Title: Homo sapiens Coiled-coil domain-containing protein 87 (CCDC87) [Q9NVE4]

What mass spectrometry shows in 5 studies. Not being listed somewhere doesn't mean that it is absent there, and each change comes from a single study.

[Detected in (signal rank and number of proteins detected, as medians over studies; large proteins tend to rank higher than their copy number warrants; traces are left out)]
cultured cancer cells [#3100 of 8300 (1 study)]
hepatic stellate cells [#3100 of 6400 (1 study)]
KM12C cells [#3300 of 6800 (1 study)]
hepatocytes [#3500 of 5100 (1 study)]
KM12SM cells [#4400 of 6700 (1 study)]
liver sinusoidal endothelial cells [#4600 of 6800 (1 study)]

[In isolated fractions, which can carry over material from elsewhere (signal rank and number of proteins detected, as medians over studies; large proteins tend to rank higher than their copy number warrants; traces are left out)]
LS1034 cells, culture medium [#1300 of 5700 (1 study)]

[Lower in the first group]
human NCI-H1944 lung adenocarcinoma cells | IFN-γ (48 h) vs no IFN-γ, both with negative control siRNA | 2x (n=3)